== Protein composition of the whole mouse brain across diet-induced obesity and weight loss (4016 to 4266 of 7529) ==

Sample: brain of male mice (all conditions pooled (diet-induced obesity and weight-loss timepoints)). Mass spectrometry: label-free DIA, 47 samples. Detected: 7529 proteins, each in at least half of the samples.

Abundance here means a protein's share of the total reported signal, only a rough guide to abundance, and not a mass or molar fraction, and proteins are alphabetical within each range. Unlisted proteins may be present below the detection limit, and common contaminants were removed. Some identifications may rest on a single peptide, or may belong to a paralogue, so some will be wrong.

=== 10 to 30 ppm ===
- Acad10 – Acyl-CoA dehydrogenase family member 10 [Q8K370]
- Adgra1 – Adhesion G protein-coupled receptor A1 [Q8C4G9]
- Akap10 – A-kinase anchor protein 10, mitochondrial [O88845]
- Akt3 – RAC-gamma serine/threonine-protein kinase [Q9WUA6]
- Aktip – AKT-interacting protein [Q64362]
- Anapc2 – Anaphase-promoting complex subunit 2 [Q8BZQ7]
- Apba2 – Amyloid-beta A4 precursor protein-binding family A member 2 [P98084]
- Aprt – Adenine phosphoribosyltransferase [P08030]
- Arhgap12 – Rho GTPase-activating protein 12 [Q8C0D4]
- Arhgef10 – Rho guanine nucleotide exchange factor 10 [Q8C033]
- Arhgef4 – Rho guanine nucleotide exchange factor 4 [Q7TNR9]
- Asph – Aspartyl/asparaginyl beta-hydroxylase [Q8BSY0]
- B3gat3 – Galactosylgalactosylxylosylprotein 3-beta-glucuronosyltransferase 3 [P58158]
- Bag3 – BAG family molecular chaperone regulator 3 [Q9JLV1]
- Baiap3 – BAI1-associated protein 3 [Q80TT2]
- Bckdk – Branched-chain alpha-ketoacid dehydrogenase kinase [O55028]
- Bltp3b – Bridge-like lipid transfer protein family member 3B [A2RSJ4]
- C1ql3 – Complement C1q-like protein 3 [Q9ESN4]
- Cacnb1 – Voltage-dependent L-type calcium channel subunit beta-1 [Q8R3Z5]
- Camlg – Guided entry of tail-anchored proteins factor CAMLG [P49070]
- Capn7 – Calpain-7 [Q9R1S8]
- Casp3 – Caspase-3 [P70677]
- Ccdc124 – Coiled-coil domain-containing protein 124 [Q9D8X2]
- Ccm2 – Cerebral cavernous malformations protein 2 homolog [Q8K2Y9]
- Cdc16 – Cell division cycle protein 16 homolog [Q8R349]
- Cdc23 – Cell division cycle protein 23 homolog [Q8BGZ4]
- Cdk5r2 – Cyclin-dependent kinase 5 activator 2 [O35926]
- Cdv3 – Protein CDV3 [Q4VAA2]
- Chga – Chromogranin-A [P26339]
- Clpx – ATP-dependent clpX-like chaperone, mitochondrial [Q9JHS4]
- Clstn3 – Calsyntenin-3 [Q99JH7]
- Cmc1 – COX assembly mitochondrial protein homolog [Q9CPZ8]
- Cmc2 – COX assembly mitochondrial protein 2 homolog [Q8K199]
- Cnot9 – CCR4-NOT transcription complex subunit 9 [Q9JKY0]
- Cntnap4 – Contactin-associated protein-like 4 [Q99P47]
- Commd10 – COMM domain-containing protein 10 [Q8JZY2]
- Commd4 – COMM domain-containing protein 4 [Q9CQ02]
- Commd9 – COMM domain-containing protein 9 [Q8K2Q0]
- Coq5 – 2-methoxy-6-polyprenyl-1,4-benzoquinol methylase, mitochondrial [Q9CXI0]
- Coro6 – Coronin-6 [Q920M5]
- Cpne7 – Copine-7 [Q0VE82]
- Cr1l – Complement component receptor 1-like protein [Q64735]
- Creb1 – Cyclic AMP-responsive element-binding protein 1 [Q01147]
- Ctbp2 – C-terminal-binding protein 2 [P56546]
- Ctps1 – CTP synthase 1 [P70698]
- Ctss – Cathepsin S [O70370]
- Cul9 – Cullin-9 [Q80TT8]
- Cx3cl1 – Fractalkine [O35188]
- Dars2 – Aspartate--tRNA ligase, mitochondrial [Q8BIP0]
- Dennd11 – DENN domain-containing protein 11 [Q3UHG7]
- Dennd5a – DENN domain-containing protein 5A [Q6PAL8]
- Dnal1 – Dynein axonemal light chain 1 [Q05A62]
- Dock1 – Dedicator of cytokinesis protein 1 [Q8BUR4]
- Dohh – Deoxyhypusine hydroxylase [Q99LN9]
- Dpp8 – Dipeptidyl peptidase 8 [Q80YA7]
- Dtx3 – Probable E3 ubiquitin-protein ligase DTX3 [Q80V91]
- Elmod1 – ELMO domain-containing protein 1 [Q3V1U8]
- Eml6 – Echinoderm microtubule-associated protein-like 6 [Q5SQM0]
- Enpp1 – Ectonucleotide pyrophosphatase/phosphodiesterase family member 1 [P06802]
- Eny2 – Transcription and mRNA export factor ENY2 [Q9JIX0]
- Erap1 – Endoplasmic reticulum aminopeptidase 1 [Q9EQH2]
- Evl – Ena/VASP-like protein [P70429]
- Exoc6 – Exocyst complex component 6 [Q8R313]
- Fam120b – Constitutive coactivator of peroxisome proliferator-activated receptor gamma [Q6RI63]
- Fam91a1 – Protein FAM91A1 [Q3UVG3]
- Fbxo6 – F-box only protein 6 [Q9QZN4]
- Fcsk – L-fucose kinase [Q7TMC8]
- Fga – Fibrinogen alpha chain [E9PV24]
- Fhip1b – FHF complex subunit HOOK-interacting protein 1B [Q3U2I3]
- Fnbp1l – Formin-binding protein 1-like [Q8K012]
- Fto – Alpha-ketoglutarate-dependent dioxygenase FTO [Q8BGW1]
- Fuom – Fucose mutarotase [Q8R2K1]
- Gabrd – Gamma-aminobutyric acid receptor subunit delta [P22933]
- Galc – Galactocerebrosidase [P54818]
- Gan – Gigaxonin [Q8CA72]
- Ganc – Neutral alpha-glucosidase C [Q8BVW0]
- Gar1 – H/ACA ribonucleoprotein complex subunit 1 [Q9CY66]
- Gipc3 – PDZ domain-containing protein GIPC3 [Q8R5M0]
- Gng11 – Guanine nucleotide-binding protein G(I)/G(S)/G(O) subunit gamma-11 [P61953]
- Golga3 – Golgin subfamily A member 3 [P55937]
- GOLGA7B – Golgin subfamily A member 7B [Q9D428]
- Gstm2 – Glutathione S-transferase Mu 2 [P15626]
- Hace1 – E3 ubiquitin-protein ligase HACE1 [Q3U0D9]
- Hdhd5 – Haloacid dehalogenase-like hydrolase domain-containing 5 [Q91WM2]
- Heatr5b – HEAT repeat-containing protein 5B [Q8C547]
- Hikeshi – Protein Hikeshi [Q9DD02]
- Hlcs – Biotin--protein ligase [Q920N2]
- Homer2 – Homer protein homolog 2 [Q9QWW1]
- Hscb – Iron-sulfur cluster co-chaperone protein HscB [Q8K3A0]
- Hykk – Hydroxylysine kinase [Q5U5V2]
- Ift56 – Intraflagellar transport protein 56 [Q8BS45]
- Ighm – Immunoglobulin heavy constant mu [P01872]
- Igkc – Immunoglobulin kappa constant [P01837]
- Itch – E3 ubiquitin-protein ligase Itchy [Q8C863]
- Jagn1 – Protein jagunal homolog 1 [Q5XKN4]
- Katnb1 – Katanin p80 WD40 repeat-containing subunit B1 [Q8BG40]
- Kazn – Kazrin [Q69ZS8]
- Kcnh5 – Voltage-gated delayed rectifier potassium channel KCNH5 [Q920E3]
- Kdsr – 3-ketodihydrosphingosine reductase [Q6GV12]
- Lage3 – EKC/KEOPS complex subunit Lage3 [Q9CR70]
- Lama1 – Laminin subunit alpha-1 [P19137]
- Lama4 – Laminin subunit alpha-4 [P97927]
- Lamtor4 – Ragulator complex protein LAMTOR4 [Q8CF66]
- Lbr – Delta(14)-sterol reductase LBR [Q3U9G9]
- Letmd1 – LETM1 domain-containing protein 1 [Q924L1]
- Lmbrd2 – G-protein coupled receptor-associated protein LMBRD2 [Q8C561]
- Lpar1 – Lysophosphatidic acid receptor 1 [P61793]
- Lrfn1 – Leucine-rich repeat and fibronectin type III domain-containing protein 1 [Q2WF71]
- Lrrc4c – Leucine-rich repeat-containing protein 4C [Q8C031]
- Lrrtm1 – Leucine-rich repeat transmembrane neuronal protein 1 [Q8K377]
- Lzts1 – Leucine zipper putative tumor suppressor 1 [P60853]
- Maea – E3 ubiquitin-protein transferase MAEA [Q4VC33]
- Map4k4 – Mitogen-activated protein kinase kinase kinase kinase 4 [P97820]
- Matn1 – Matrilin-1 [P51942]
- Mb – Myoglobin [P04247]
- Mbnl2 – Muscleblind-like protein 2 [Q8C181]
- Mdga2 – MAM domain-containing glycosylphosphatidylinositol anchor protein 2 [P60755]
- Mfsd4a – Major facilitator superfamily domain-containing protein 4A [Q6PDC8]
- Mgst1 – Microsomal glutathione S-transferase 1 [Q91VS7]
- Mief1 – Mitochondrial dynamics protein MID51 [Q8BGV8]
- Mob1b – MOB kinase activator 1B [Q8BPB0]
- Mrpl15 – Large ribosomal subunit protein uL15m [Q9CPR5]
- Mrpl18 – Large ribosomal subunit protein uL18m [Q9CQL5]
- Mrpl24 – Large ribosomal subunit protein uL24m [Q9CQ06]
- Mrpl4 – Large ribosomal subunit protein uL4m [Q9DCU6]
- Mrpl43 – Large ribosomal subunit protein mL43 [Q99N89]
- Mrpl44 – Large ribosomal subunit protein mL44 [Q9CY73]
- Mrpl47 – Large ribosomal subunit protein uL29m [Q8K2Y7]
- Mrps14 – Small ribosomal subunit protein uS14m [Q9CR88]
- Mrps16 – Small ribosomal subunit protein bS16m [Q9CPX7]
- Mrps24 – Small ribosomal subunit protein uS3m [Q9CQV5]
- Mrps25 – Small ribosomal subunit protein mS25 [Q9D125]
- Mrps31 – Small ribosomal subunit protein mS31 [Q61733]
- Mrps35 – Small ribosomal subunit protein mS35 [Q8BJZ4]
- Mrs2 – Magnesium transporter MRS2 homolog, mitochondrial [Q5NCE8]
- Mta2 – Metastasis-associated protein MTA2 [Q9R190]
- Mta3 – Metastasis-associated protein MTA3 [Q924K8]
- Mtatp6 – ATP synthase F(0) complex subunit a [P00848]
- Mtmr6 – Phosphatidylinositol-3,5-bisphosphate 3-phosphatase MTMR6 [Q8VE11]
- Myh4 – Myosin-4 [Q5SX39]
- Myo1f – Unconventional myosin-If [P70248]
- Napepld – N-acyl-phosphatidylethanolamine-hydrolyzing phospholipase D [Q8BH82]
- Naprt – Nicotinate phosphoribosyltransferase [Q8CC86]
- Ncoa7 – Nuclear receptor coactivator 7 [Q6DFV7]
- Ndufaf5 – Arginine-hydroxylase NDUFAF5, mitochondrial [A2APY7]
- Necap2 – Adaptin ear-binding coat-associated protein 2 [Q9D1J1]
- Ngly1 – Peptide-N(4)-(N-acetyl-beta-glucosaminyl)asparagine amidase [Q9JI78]
- Ngp – Neutrophilic granule protein [O08692]
- Nmnat2 – Nicotinamide/nicotinic acid mononucleotide adenylyltransferase 2 [Q8BNJ3]
- Npl – N-acetylneuraminate lyase [Q9DCJ9]
- Nsun2 – RNA cytosine C(5)-methyltransferase NSUN2 [Q1HFZ0]
- Ntng2 – Netrin-G2 [Q8R4F1]
- Nudt4 – Diphosphoinositol polyphosphate phosphohydrolase 2 [Q8R2U6]
- Nup210 – Nuclear pore membrane glycoprotein 210 [Q9QY81]
- Nup54 – Nuclear pore complex protein Nup54 [Q8BTS4]
- Nup62 – Nuclear pore glycoprotein p62 [Q63850]
- Nup98 – Nuclear pore complex protein Nup98-Nup96 [Q6PFD9]
- Osbpl9 – Oxysterol-binding protein-related protein 9 [A2A8Z1]
- Ostf1 – Osteoclast-stimulating factor 1 [Q62422]
- Oxa1l – Mitochondrial inner membrane protein OXA1L [Q8BGA9]
- P01864 – Ig gamma-2A chain C region secreted form
- P01878 – Ig alpha chain C region
- Pag1 – Phosphoprotein associated with glycosphingolipid-enriched microdomains 1 [Q3U1F9]
- Pcyt1b – Choline-phosphate cytidylyltransferase B [Q811Q9]
- Pdzd8 – PDZ domain-containing protein 8 [B9EJ80]
- Pex11b – Peroxisomal membrane protein 11B [Q9Z210]
- Pgap1 – GPI inositol-deacylase [Q3UUQ7]
- Pip5k1a – Phosphatidylinositol 4-phosphate 5-kinase type-1 alpha [P70182]
- Pld2 – Phospholipase D2 [P97813]
- Plscr3 – Phospholipid scramblase 3 [Q9JIZ9]
- Pnck – Calcium/calmodulin-dependent protein kinase type 1B [Q9QYK9]
- Pnkd – Probable thioesterase PNKD [Q69ZP3]
- Poglut1 – Protein O-glucosyltransferase 1 [Q8BYB9]
- Polr2a – DNA-directed RNA polymerase II subunit RPB1 [P08775]
- Polr2f – DNA-directed RNA polymerases I, II, and III subunit RPABC2 [P61219]
- Porcn – Protein-serine O-palmitoleoyltransferase porcupine [Q9JJJ7]
- Ppp1r12b – Protein phosphatase 1 regulatory subunit 12B [Q8BG95]
- Ppp6r1 – Serine/threonine-protein phosphatase 6 regulatory subunit 1 [Q7TSI3]
- Prkaa2 – 5'-AMP-activated protein kinase catalytic subunit alpha-2 [Q8BRK8]
- Prkd1 – Serine/threonine-protein kinase D1 [Q62101]
- Prr7 – Proline-rich protein 7 [Q3V0I2]
- Ptrh2 – Peptidyl-tRNA hydrolase 2, mitochondrial [Q8R2Y8]
- Rab2b – Ras-related protein Rab-2B [P59279]
- Rabgap1l – Rab GTPase-activating protein 1-like [A6H6A9]
- Racgap1 – Rac GTPase-activating protein 1 [Q9WVM1]
- Rbbp8 – DNA endonuclease RBBP8 [Q80YR6]
- Rbsn – Rabenosyn-5 [Q80Y56]
- Rcbtb1 – RCC1 and BTB domain-containing protein 1 [Q6NXM2]
- Rgs9 – Regulator of G-protein signaling 9 [O54828]
- Rilpl1 – RILP-like protein 1 [Q9JJC6]
- Ripor1 – Rho family-interacting cell polarization regulator 1 [Q68FE6]
- Rmc1 – Regulator of MON1-CCZ1 complex [Q8VC42]
- Rnase4 – Ribonuclease 4 [Q9JJH1]
- Rnf11 – RING finger protein 11 [Q9QYK7]
- Scg5 – Neuroendocrine protein 7B2 [P12961]
- Scrib – Protein scribble homolog [Q80U72]
- Sdc3 – Syndecan-3 [Q64519]
- Sdhaf4 – Succinate dehydrogenase assembly factor 4, mitochondrial [Q8BTE0]
- Sdk2 – Protein sidekick-2 [Q6V4S5]
- Sec61a2 – Protein transport protein Sec61 subunit alpha isoform 2 [Q9JLR1]
- Serpinh1 – Serpin H1 [P19324]
- Sgpl1 – Sphingosine-1-phosphate lyase 1 [Q8R0X7]
- Shoc2 – Leucine-rich repeat protein SHOC-2 [O88520]
- Slc25a14 – Brain mitochondrial carrier protein 1 [Q9Z2B2]
- Slc25a33 – Solute carrier family 25 member 33 [Q3TZX3]
- Slc31a1 – High affinity copper uptake protein 1 [Q8K211]
- Slc39a12 – Zinc transporter ZIP12 [Q5FWH7]
- Slitrk1 – SLIT and NTRK-like protein 1 [Q810C1]
- Smim12 – Small integral membrane protein 12 [Q78RX3]
- Smpd1 – Sphingomyelin phosphodiesterase [Q04519]
- Snap23 – Synaptosomal-associated protein 23 [O09044]
- Snx16 – Sorting nexin-16 [Q8C080]
- Snx7 – Sorting nexin-7 [Q9CY18]
- Spock1 – Testican-1 [Q62288]
- Stambp – STAM-binding protein [Q9CQ26]
- Stim2 – Stromal interaction molecule 2 [P83093]
- Strip2 – Striatin-interacting proteins 2 [Q8C9H6]
- Stx18 – Syntaxin-18 [Q8VDS8]
- Supt5h – Transcription elongation factor SPT5 [O55201]
- Susd2 – Sushi domain-containing protein 2 [Q9DBX3]
- Swi5 – DNA repair protein SWI5 homolog [Q8K3D3]
- Synpr – Synaptoporin [Q8BGN8]
- Syt6 – Synaptotagmin-6 [Q9R0N8]
- Taok2 – Serine/threonine-protein kinase TAO2 [Q6ZQ29]
- Tbc1d9b – TBC1 domain family member 9B [Q5SVR0]
- Tfcp2 – Alpha-globin transcription factor CP2 [Q9ERA0]
- Thoc5 – THO complex subunit 5 homolog [Q8BKT7]
- Tmco1 – Calcium load-activated calcium channel [Q921L3]
- Tmem14c – Transmembrane protein 14C [Q9CQN6]
- Tmem258 – Dolichyl-diphosphooligosaccharide--protein glycosyltransferase subunit TMEM258 [P61166]
- Tmem263 – Transmembrane protein 263 [Q9DAM7]
- Tmem63b – Mechanosensitive cation channel TMEM63B [Q3TWI9]
- Tph2 – Tryptophan 5-hydroxylase 2 [Q8CGV2]
- Tsfm – Elongation factor Ts, mitochondrial [Q9CZR8]
- Ttc39b – Tetratricopeptide repeat protein 39B [Q8BYY4]
- Ttc9 – Tetratricopeptide repeat protein 9A [Q3V038]
- Ttyh3 – Protein tweety homolog 3 [Q6P5F7]
- Ubac2 – Ubiquitin-associated domain-containing protein 2 [Q8R1K1]
- Ube2b – Ubiquitin-conjugating enzyme E2 B [P63147]
- Ube2e3 – Ubiquitin-conjugating enzyme E2 E3 [P52483]
- Usp39 – Ubiquitin carboxyl-terminal hydrolase 39 [Q3TIX9]
- Vars2 – Valine--tRNA ligase, mitochondrial [Q3U2A8]
- Vps41 – Vacuolar protein sorting-associated protein 41 homolog [Q5KU39]
- Wasf2 – Actin-binding protein WASF2 [Q8BH43]
- Washc3 – WASH complex subunit 3 [Q9CR27]
- Wdr41 – WD repeat-containing protein 41 [Q3UDP0]
- Xpot – Exportin-T [Q9CRT8]
- Xxylt1 – Xyloside xylosyltransferase 1 [Q3U4G3]
- Ythdf3 – YTH domain-containing family protein 3 [Q8BYK6]
- Zbtb8os – Protein archease [Q505B7]
- Zmpste24 – CAAX prenyl protease 1 homolog [Q80W54]